# Plasmodium berghei PBANKA_1201900, 40S ribosomal protein S20e, putative

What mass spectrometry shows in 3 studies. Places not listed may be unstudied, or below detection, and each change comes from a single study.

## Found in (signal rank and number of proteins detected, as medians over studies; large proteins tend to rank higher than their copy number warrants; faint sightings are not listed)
schizonts; no. 780 of 1800 (1 study)
zygotes; no. 810 of 1200 (1 study)

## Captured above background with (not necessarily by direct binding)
anti-RFP pull-downs from Plasmodium berghei ANKA schizonts | mCherry-PP1c pull-down vs wild-type control pull-down | quantified only in schizont PP1c (n=5)